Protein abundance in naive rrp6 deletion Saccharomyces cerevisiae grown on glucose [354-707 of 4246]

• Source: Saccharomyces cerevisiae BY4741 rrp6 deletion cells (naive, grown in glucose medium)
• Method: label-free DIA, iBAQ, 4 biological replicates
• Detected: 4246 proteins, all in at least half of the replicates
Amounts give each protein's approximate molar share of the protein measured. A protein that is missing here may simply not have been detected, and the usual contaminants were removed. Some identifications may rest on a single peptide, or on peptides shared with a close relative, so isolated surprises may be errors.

RuvB-like protein 1 (RVB1): 330 ppm; Ubiquitin-conjugating enzyme E2 1 (UBC1): 330 ppm; C-8 sterol isomerase ERG2 (ERG2): 320 ppm; Acetyl-CoA carboxylase (ACC1): 320 ppm; Protein BMH2 (BMH2): 320 ppm; 6,7-dimethyl-8-ribityllumazine synthase (RIB4): 320 ppm; Histidine--tRNA ligase, mitochondrial (HTS1): 320 ppm; Hexokinase-1 (HXK1): 320 ppm; Multifunctional protein URA2 (URA2): 320 ppm; Glutamine--tRNA ligase (GLN4): 310 ppm; Superoxide dismutase 1 copper chaperone (CCS1): 310 ppm; V-type proton ATPase subunit F (VMA7): 310 ppm; U3 small nucleolar RNA-associated protein 12 (DIP2): 310 ppm; Glucose-6-phosphate 1-dehydrogenase (ZWF1): 310 ppm; Cytosine deaminase (FCY1): 310 ppm; Suppressor of kinetochore protein 1 (SKP1): 310 ppm; T-complex protein 1 subunit delta (CCT4): 310 ppm; Regulation of enolase protein 1 (REE1): 300 ppm; 2-isopropylmalate synthase (LEU4): 300 ppm; Sedoheptulose 1,7-bisphosphatase (SHB17): 300 ppm.
Vacuolar transporter chaperone 3 complex subunit 3 (VTC3): 300 ppm; UTP--glucose-1-phosphate uridylyltransferase (UGP1): 290 ppm; Eukaryotic translation initiation factor 5B (FUN12): 290 ppm; DNA-directed RNA polymerases I, II, and III subunit RPABC3 (RPB8): 290 ppm; Pyruvate carboxylase 2 (PYC2): 290 ppm; Adenylosuccinate lyase (ADE13): 290 ppm; Eukaryotic translation initiation factor 3 subunit B (PRT1): 290 ppm; 1,3-beta-glucanosyltransferase GAS1 (GAS1): 290 ppm; Clathrin light chain (CLC1): 290 ppm; NADP-dependent alcohol dehydrogenase 6 (ADH6): 290 ppm; Pleiotropic ABC efflux transporter of multiple drugs (PDR5): 290 ppm; Heat shock protein 104 (HSP104): 290 ppm; Tubulin alpha-1 chain (TUB1): 290 ppm; Anthranilate synthase component 1 (TRP2): 280 ppm; Ubiquitin-activating enzyme E1 1 (UBA1): 280 ppm; Probable proteasome subunit alpha type-7 (PRE10): 280 ppm; GrpE protein homolog, mitochondrial (MGE1): 280 ppm; V-type proton ATPase subunit d (VMA6): 280 ppm; UV excision repair protein RAD23 (RAD23): 280 ppm; ATP-dependent RNA helicase DHH1 (DHH1): 280 ppm.
Succinate--CoA ligase [ADP-forming] subunit alpha, mitochondrial (LSC1): 280 ppm; Mitochondrial import receptor subunit TOM22 (TOM22): 270 ppm; Methionine--tRNA ligase, cytoplasmic (MES1): 270 ppm; Proteasome subunit alpha type-1 (SCL1): 270 ppm; Proteasome subunit beta type-3 (PUP3): 270 ppm; Isopentenyl-diphosphate delta-isomerase (IDI1): 270 ppm; Probable metalloprotease ARX1 (ARX1): 270 ppm; 26S proteasome regulatory subunit 7 homolog (RPT1): 270 ppm; Translation machinery-associated protein 20 (TMA20): 270 ppm; Arginase (CAR1): 270 ppm; CTP synthase 1 (URA7): 270 ppm; T-complex protein 1 subunit gamma (CCT3): 260 ppm; V-type proton ATPase subunit D (VMA8): 260 ppm; Adenylosuccinate synthetase (ADE12): 260 ppm; Importin subunit alpha (SRP1): 260 ppm; Uncharacterized protein MRP8 (MRP8): 260 ppm; Gamma-glutamyl phosphate reductase (PRO2): 260 ppm; High mobility group protein 1 (HMO1): 260 ppm; ATP-dependent RNA helicase DBP5 (DBP5): 260 ppm; Peptidyl-prolyl cis-trans isomerase FPR2 (FPR2): 260 ppm.
Peptidyl-prolyl cis-trans isomerase C, mitochondrial (CPR3): 250 ppm; Oxysterol-binding protein homolog 4 (KES1): 250 ppm; V-type proton ATPase subunit a, vacuolar isoform (VPH1): 250 ppm; Ribose-phosphate pyrophosphokinase 1 (PRS1): 250 ppm; Vacuolar protein sorting-associated protein 1 (VPS1): 250 ppm; Phosphoribosylaminoimidazole-succinocarboxamide synthase (ADE1): 250 ppm; Dihydroxyacetone kinase 1 (DAK1): 240 ppm; Nuclear and cytoplasmic polyadenylated RNA-binding protein PUB1 (PUB1): 240 ppm; Phosphoribosylformylglycinamidine synthase (ADE6): 240 ppm; NADH-cytochrome b5 reductase 1 (CBR1): 240 ppm; Mitochondrial intermembrane space cysteine motif-containing protein MIX17 (MIX17): 240 ppm; Nuclear GTP-binding protein NUG1 (NUG1): 240 ppm; Tryptophan--tRNA ligase, cytoplasmic (WRS1): 240 ppm; T-complex protein 1 subunit eta (CCT7): 240 ppm; Eukaryotic peptide chain release factor GTP-binding subunit (SUP35): 240 ppm; DNA-directed RNA polymerase I subunit RPA12 (RPA12): 240 ppm; FK506-binding protein 4 (FPR4): 240 ppm; Eukaryotic translation initiation factor 3 subunit A (RPG1): 240 ppm; Uridylate kinase (URA6): 230 ppm; Tropomyosin-2 (TPM2): 230 ppm.
S-adenosylmethionine synthase 2 (SAM2): 230 ppm; Orotate phosphoribosyltransferase 1 (URA5): 230 ppm; Protein arginine N-methyltransferase SFM1 (SFM1): 230 ppm; Ribosome biogenesis protein RLP24 (RLP24): 230 ppm; Translation initiation factor RLI1 (RLI1): 230 ppm; Nucleosome assembly protein (NAP1): 230 ppm; T-complex protein 1 subunit alpha (TCP1): 230 ppm; Inosine triphosphate pyrophosphatase (HAM1): 230 ppm; ATP synthase subunit 5, mitochondrial (ATP5): 230 ppm; [NU+] prion formation protein 1 (NEW1): 230 ppm; T-complex protein 1 subunit epsilon (CCT5): 230 ppm; ADP-ribose pyrophosphatase (YSA1): 230 ppm; Ubiquitin-conjugating enzyme E2 13 (UBC13): 230 ppm; Dihydrolipoyl dehydrogenase, mitochondrial (LPD1): 230 ppm; Ran GTPase-activating protein 1 (RNA1): 230 ppm; Proteasome subunit beta type-4 (PRE1): 230 ppm; 26S proteasome regulatory subunit 8 homolog (RPT6): 220 ppm; Multisite-specific tRNA:(cytosine-C(5))-methyltransferase (NCL1): 220 ppm; 26S proteasome regulatory subunit 6A (RPT5): 220 ppm; Eukaryotic initiation factor 4F subunit p150 (TIF4631): 220 ppm.
Glutamine--fructose-6-phosphate aminotransferase [isomerizing] (GFA1): 220 ppm; Mitochondrial import inner membrane translocase subunit TIM8 (TIM8): 220 ppm; 26S proteasome regulatory subunit RPN8 (RPN8): 220 ppm; V-type proton ATPase subunit H (VMA13): 220 ppm; Pentafunctional AROM polypeptide (ARO1): 220 ppm; Hsp90 co-chaperone AHA1 (AHA1): 220 ppm; GTP-binding protein RHO1 (RHO1): 220 ppm; Small ribosomal subunit protein uS4B (RPS9B): 220 ppm; LSM complex subunit LSM6 (LSM6): 220 ppm; Zinc finger chaperone ZPR1 (ZPR1): 220 ppm; Proteasome subunit beta type-6 (PRE7): 220 ppm; RNA polymerase II degradation factor 1 (DEF1): 220 ppm; Rab GDP-dissociation inhibitor (GDI1): 220 ppm; Glutathione peroxidase-like peroxiredoxin 2 (GPX2): 220 ppm; Glutaredoxin-1 (GRX1): 210 ppm; Aldehyde reductase YPR1 (YPR1): 210 ppm; DNA-directed RNA polymerase I subunit RPA135 (RPA135): 210 ppm; Ankyrin repeat-containing protein YAR1 (YAR1): 210 ppm; Protein transport protein SEC23 (SEC23): 210 ppm; Small ribosomal subunit protein uS5m (MRPS5): 210 ppm.
6-phosphogluconolactonase 3 (SOL3): 210 ppm; NAD-dependent malic enzyme, mitochondrial (MAE1): 210 ppm; Inorganic phosphate transporter PHO84 (PHO84): 210 ppm; Ankyrin repeat-containing protein YGL242C (YGL242C): 210 ppm; Ubiquitin carboxyl-terminal hydrolase RPN11 (RPN11): 210 ppm; Ribose-5-phosphate isomerase (RKI1): 210 ppm; Lanosterol 14-alpha demethylase CYP51 (ERG11): 210 ppm; Proteasome subunit alpha type-2 (PRE8): 210 ppm; Glutathione peroxidase-like peroxiredoxin HYR1 (HYR1): 210 ppm; Protein ERP1 (ERP1): 200 ppm; GTP-binding protein YPT1 (YPT1): 200 ppm; Cruciform DNA-recognizing protein 1 (CRP1): 200 ppm; Pyridoxal phosphate homeostasis protein (YBL036C): 200 ppm; Homocysteine S-methyltransferase 2 (SAM4): 200 ppm; Chorismate mutase (ARO7): 200 ppm; Peptidyl-prolyl cis-trans isomerase D (CPR5): 200 ppm; Threonine dehydratase, mitochondrial (ILV1): 200 ppm; Glyceraldehyde-3-phosphate dehydrogenase 2 (TDH2): 200 ppm; Deoxyuridine 5'-triphosphate nucleotidohydrolase (DUT1): 200 ppm; Constitutive acid phosphatase (PHO3): 200 ppm.
Hypoxanthine-guanine phosphoribosyltransferase (HPT1): 200 ppm; Pyridoxamine 5'-phosphate oxidase (PDX3): 200 ppm; Peptide methionine sulfoxide reductase (MXR1): 200 ppm; Synaptobrevin homolog YKT6 (YKT6): 200 ppm; Translation machinery-associated protein 22 (TMA22): 200 ppm; ATP phosphoribosyltransferase (HIS1): 190 ppm; Serine/threonine-protein phosphatase PP1-2 (GLC7): 190 ppm; ADP-ribosylation factor GTPase-activating protein GCS1 (GCS1): 190 ppm; NADPH-dependent alpha-keto amide reductase (YDL124W): 190 ppm; Nuclear polyadenylated RNA-binding protein NAB2 (NAB2): 190 ppm; DNA-directed RNA polymerase I subunit RPA14 (RPA14): 190 ppm; Fumarate hydratase, mitochondrial (FUM1): 190 ppm; Ribosome biogenesis protein BRX1 (BRX1): 190 ppm; Proteasome subunit beta type-1 (PRE3): 190 ppm; Inosine-5'-monophosphate dehydrogenase 4 (IMD4): 190 ppm; Malate dehydrogenase, mitochondrial (MDH1): 190 ppm; Ribose-phosphate pyrophosphokinase 3 (PRS3): 190 ppm; Fimbrin (SAC6): 190 ppm; Cysteine--tRNA ligase (YNL247W): 190 ppm; Ypt/Rab-type GTPase YPT7 (YPT7): 190 ppm.
Ubiquitin-conjugating enzyme E2 7 (UBC7): 190 ppm; Ribulose-phosphate 3-epimerase (RPE1): 190 ppm; Ribosome biogenesis protein ERB1 (ERB1): 190 ppm; Dolichyl-diphosphooligosaccharide--protein glycosyltransferase subunit WBP1 (WBP1): 190 ppm; Adenylyl cyclase-associated protein (SRV2): 180 ppm; 3,4-dihydroxy-2-butanone 4-phosphate synthase (RIB3): 180 ppm; Probable pseudouridine-5'-phosphatase YKL033W-A (YKL033W-A): 180 ppm; Glutamate synthase [NADH] (GLT1): 180 ppm; rRNA biogenesis protein RRP5 (RRP5): 180 ppm; Actin-related protein 3 (ARP3): 180 ppm; Mitochondrial phosphate carrier protein (MIR1): 180 ppm; D-arabinose dehydrogenase [NAD(P)+] heavy chain (ARA1): 180 ppm; Dolichyl-diphosphooligosaccharide--protein glycosyltransferase subunit OST6 (OST6): 180 ppm; DNA-directed RNA polymerases I, II, and III subunit RPABC2 (RPO26): 180 ppm; NGG1-interacting factor 3 (NIF3): 180 ppm; Ribosomal RNA small subunit methyltransferase NEP1 (EMG1): 180 ppm; Multifunctional methyltransferase subunit TRM112 (TRM112): 180 ppm; TPR repeat-containing protein associated with Hsp90 (TAH1): 180 ppm; Protein YOP1 (YOP1): 180 ppm; Histidine biosynthesis trifunctional protein (HIS4): 170 ppm.
26S proteasome regulatory subunit 4 homolog (RPT2): 170 ppm; NADPH--cytochrome P450 reductase (NCP1): 170 ppm; Family of serine hydrolases 1 (FSH1): 170 ppm; Clustered mitochondria protein 1 (CLU1): 170 ppm; Bifunctional purine biosynthesis protein ADE17 (ADE17): 170 ppm; Ribosome assembly protein RRB1 (RRB1): 170 ppm; Acid phosphatase PHO12 (PHO12): 170 ppm; H/ACA ribonucleoprotein complex subunit GAR1 (GAR1): 170 ppm; ATP-dependent RNA helicase HAS1 (HAS1): 170 ppm; Nicotinamidase (PNC1): 170 ppm; Rho GDP-dissociation inhibitor (RDI1): 170 ppm; Glutaredoxin-2 (GRX2): 170 ppm; Coatomer subunit beta' (SEC27): 170 ppm; Homocitrate synthase, cytosolic isozyme (LYS20): 170 ppm; Low molecular weight phosphotyrosine protein phosphatase (LTP1): 170 ppm; Proliferating cell nuclear antigen (POL30): 170 ppm; Protein transport protein SEC31 (SEC31): 170 ppm; Suppressor protein SRP40 (SRP40): 170 ppm; Actin-related protein 2 (ARP2): 170 ppm; Aldehyde dehydrogenase 5, mitochondrial (ALD5): 170 ppm.
Reduced viability upon starvation protein 161 (RVS161): 170 ppm; Alpha,alpha-trehalose-phosphate synthase [UDP-forming] 56 kDa subunit (TPS1): 170 ppm; Respiratory growth induced protein 1 (RGI1): 170 ppm; T-complex protein 1 subunit zeta (CCT6): 170 ppm; Ubiquitin domain-containing protein DSK2 (DSK2): 160 ppm; 25S rRNA (cytosine(2870)-C(5))-methyltransferase (NOP2): 160 ppm; Uncharacterized protein YMR178W (YMR178W): 160 ppm; Coatomer subunit alpha (COP1): 160 ppm; S-(hydroxymethyl)glutathione dehydrogenase (SFA1): 160 ppm; Ribonucleoside-diphosphate reductase large chain 1 (RNR1): 160 ppm; RuvB-like protein 2 (RVB2): 160 ppm; Endoplasmic reticulum transmembrane helix translocase (SPF1): 160 ppm; Cytochrome b-c1 complex subunit 2, mitochondrial (QCR2): 160 ppm; Flavoprotein-like protein YCP4 (YCP4): 160 ppm; Alpha-soluble NSF attachment protein (SEC17): 160 ppm; Carbamoyl phosphate synthase arginine-specific large chain (CPA2): 160 ppm; DNA-directed RNA polymerase II subunit RPB9 (RPB9): 160 ppm; Glycerol-3-phosphate dehydrogenase [NAD(+)] 2, mitochondrial (GPD2): 160 ppm; Proteasome subunit beta type-5 (PRE2): 160 ppm; Diphthine methyl ester synthase (DPH5): 160 ppm.
26S proteasome regulatory subunit RPN12 (RPN12): 160 ppm; Ras-related protein SEC4 (SEC4): 160 ppm; Mitochondrial import inner membrane translocase subunit TIM9 (TIM9): 150 ppm; 26S proteasome complex subunit SEM1 (SEM1): 150 ppm; Mitochondrial import receptor subunit TOM70 (TOM70): 150 ppm; Long-chain-fatty-acid--CoA ligase 4 (FAA4): 150 ppm; Glutathione reductase (GLR1): 150 ppm; 12 kDa heat shock protein (HSP12): 150 ppm; DNA-directed RNA polymerase I subunit RPA49 (RPA49): 150 ppm; Large ribosomal subunit protein eL24A (RPL24A): 150 ppm; Uncharacterized protein YLR257W (YLR257W): 150 ppm; 26S proteasome regulatory subunit RPN13 (RPN13): 150 ppm; Plasma membrane-associated coenzyme Q6 reductase PGA3 (PGA3): 150 ppm; DNA-directed RNA polymerases I, II, and III subunit RPABC1 (RPB5): 150 ppm; Signal recognition particle subunit SEC65 (SEC65): 150 ppm; Phospho-2-dehydro-3-deoxyheptonate aldolase, phenylalanine-inhibited (ARO3): 150 ppm; D-3-phosphoglycerate dehydrogenase 2 (SER33): 150 ppm; Eukaryotic translation initiation factor 2A (YGR054W): 150 ppm; Pre-mRNA-splicing factor ATP-dependent RNA helicase PRP43 (PRP43): 150 ppm; Nicotinate phosphoribosyltransferase (NPT1): 150 ppm.
Monothiol glutaredoxin-3 (GRX3): 150 ppm; Uncharacterized protein YMR315W (YMR315W): 150 ppm; Catabolic L-serine/threonine dehydratase (CHA1): 150 ppm; Ankyrin repeat-containing protein YCR051W (YCR051W): 150 ppm; Phosphoglucomutase 1 (PGM1): 150 ppm; Actin-related protein 2/3 complex subunit 1 (ARC40): 140 ppm; LAS seventeen-binding protein 1 (LSB1): 140 ppm; Mitochondrial import inner membrane translocase subunit TIM13 (TIM13): 140 ppm; Glucose-signaling factor 2 (GSF2): 140 ppm; Cyclin-dependent kinases regulatory subunit (CKS1): 140 ppm; Proteasome subunit beta type-2 (PUP1): 140 ppm; Glycerol-3-phosphate dehydrogenase [NAD(+)] 1 (GPD1): 140 ppm; Nucleolar protein 16 (NOP16): 140 ppm; MYG1 protein YER156C (YER156C): 140 ppm; Ribosome-interacting GTPase 1 (RBG1): 140 ppm; 26S proteasome regulatory subunit RPN1 (RPN1): 140 ppm; Coatomer subunit gamma (SEC21): 140 ppm; CDP-diacylglycerol--serine O-phosphatidyltransferase (CHO1): 140 ppm; Cell division control protein 12 (CDC12): 140 ppm; Superoxide dismutase [Mn], mitochondrial (SOD2): 140 ppm.
Multifunctional tryptophan biosynthesis protein (TRP3): 140 ppm; Endoplasmic reticulum vesicle protein 25 (ERV25): 140 ppm; Periodic tryptophan protein 1 (PWP1): 140 ppm; Transcription elongation factor S-II (DST1): 140 ppm; 26S proteasome regulatory subunit RPN6 (RPN6): 140 ppm; Tubulin-specific chaperone A (RBL2): 140 ppm; Large ribosomal subunit protein uL4B (RPL4B): 140 ppm; Nucleolar protein 12 (NOP12): 140 ppm; Phosphatidylinositol transfer protein PDR16 (PDR16): 140 ppm; ATP-dependent RNA helicase DBP3 (DBP3): 130 ppm; Citrate/oxoglutarate carrier protein (YHM2): 130 ppm; Nuclear polyadenylated RNA-binding protein 4 (HRP1): 130 ppm; Homocitrate dehydratase, mitochondrial (ACO2): 130 ppm; FACT complex subunit SPT16 (SPT16): 130 ppm; D-arabinono-1,4-lactone oxidase (ALO1): 130 ppm; Adenine deaminase (AAH1): 130 ppm; 26S proteasome subunit RPT4 (RPT4): 130 ppm; Phosphatidylinositol-3-phosphatase SAC1 (SAC1): 130 ppm; UPF0674 endoplasmic reticulum membrane protein YNR021W (YNR021W): 130 ppm; Omega-amidase NIT3 (NIT3): 130 ppm.
60S ribosomal export protein NMD3 (NMD3): 130 ppm; 26S proteasome regulatory subunit 6B homolog (RPT3): 130 ppm; Squalene synthase ERG9 (ERG9): 130 ppm; Amidophosphoribosyltransferase (ADE4): 130 ppm; Protein LSO2 (LSO2): 130 ppm; Nucleolar protein 6 (NOP6): 130 ppm; Translation initiation factor eIF2B subunit beta (GCD7): 130 ppm; Broad-specificity phosphatase YOR283W (YOR283W): 130 ppm; Protein BCP1 (BCP1): 130 ppm; Uncharacterized protein YMR074C (YMR074C): 130 ppm; 60S ribosomal subunit assembly/export protein LOC1 (LOC1): 130 ppm; GTP-binding protein YPT31/YPT8 (YPT31): 130 ppm; Protein translocation protein SEC63 (SEC63): 130 ppm; 26S proteasome regulatory subunit RPN7 (RPN7): 130 ppm; Protein SCD6 (SCD6): 130 ppm; Glucokinase-1 (GLK1): 130 ppm; Mevalonate kinase (ERG12): 130 ppm; Ribosome biogenesis protein 15 (NOP15): 130 ppm; Ubiquitin-like protein MDY2 (MDY2): 130 ppm; Thiosulfate sulfurtransferase RDL2, mitochondrial (RDL2): 130 ppm.
1,3-beta-glucanosyltransferase GAS5 (GAS5): 120 ppm; Phosphatidylglycerol/phosphatidylinositol transfer protein (NPC2): 120 ppm; UPF0743 protein YCR087C-A (YCR087C-A): 120 ppm; Cell division control protein 42 (CDC42): 120 ppm; Prefoldin subunit 5 (GIM5): 120 ppm; Citrate synthase, mitochondrial (CIT1): 120 ppm; S-methyl-5'-thioadenosine phosphorylase (MEU1): 120 ppm; Eukaryotic translation initiation factor 3 subunit C (NIP1): 120 ppm; Nucleolar GTP-binding protein 1 (NOG1): 120 ppm; Protein-lysine N-methyltransferase EFM5 (EFM5): 120 ppm; Ubiquitin carboxyl-terminal hydrolase 6 (UBP6): 120 ppm; Low-affinity glucose transporter HXT3 (HXT3): 120 ppm; General transcriptional corepressor TUP1 (TUP1): 120 ppm; Uncharacterized protein YMR295C (YMR295C): 120 ppm; 26S proteasome regulatory subunit RPN2 (RPN2): 120 ppm; Actin-interacting protein 1 (AIP1): 120 ppm; Carboxypeptidase S (CPS1): 120 ppm; KRR1 small subunit processome component (KRR1): 120 ppm; Alpha-1,2 mannosyltransferase KTR1 (KTR1): 120 ppm; Clathrin heavy chain (CHC1): 120 ppm.
Transaldolase NQM1 (NQM1): 120 ppm; Potassium-activated aldehyde dehydrogenase, mitochondrial (ALD4): 120 ppm; Guanine nucleotide exchange factor SRM1 (SRM1): 120 ppm; 3-hydroxyanthranilate 3,4-dioxygenase (BNA1): 120 ppm; UBX domain-containing protein 1 (SHP1): 120 ppm; Coronin-like protein (CRN1): 120 ppm; Cell division control protein 10 (CDC10): 120 ppm; Spindle pole body component SPC42 (SPC42): 120 ppm; Replication factor A protein 3 (RFA3): 120 ppm; Dihydroorotase (URA4): 120 ppm; Protein ERP2 (ERP2): 120 ppm; DNA-directed RNA polymerase I subunit RPA190 (RPA190): 120 ppm; DNA-directed RNA polymerase I subunit RPA43 (RPA43): 120 ppm; Elongation factor Tu, mitochondrial (TUF1): 120 ppm; Endoplasmic reticulum transmembrane protein 1 (YET1): 120 ppm; Pescadillo homolog (NOP7): 120 ppm; Mitochondrial oxaloacetate transport protein (OAC1): 120 ppm; Cell division control protein 3 (CDC3): 120 ppm; Probable electron transfer flavoprotein subunit alpha, mitochondrial (AIM45): 120 ppm; Nucleolar protein 13 (NOP13): 110 ppm.
Squalene epoxidase ERG1 (ERG1): 110 ppm; Peptidyl-prolyl cis-trans isomerase ESS1 (ESS1): 110 ppm; Ribosome-interacting GTPase 2 (RBG2): 110 ppm; Saccharopine dehydrogenase [NAD(+), L-lysine-forming] (LYS1): 110 ppm; Hsp90 co-chaperone Cdc37 (CDC37): 110 ppm; C-1-tetrahydrofolate synthase, mitochondrial (MIS1): 110 ppm; Proteasome-interacting protein CIC1 (CIC1): 110 ppm; Vacuolar transporter chaperone complex subunit 2 (VTC2): 110 ppm; Sideroflexin FSF1 (FSF1): 110 ppm; 26S proteasome regulatory subunit RPN9 (RPN9): 110 ppm; Prohibitin-2 (PHB2): 110 ppm; Covalently-linked cell wall protein 14 (CCW14): 110 ppm; Trehalose synthase complex regulatory subunit TSL1 (TSL1): 110 ppm; Cell wall mannoprotein PIR1 (PIR1): 110 ppm.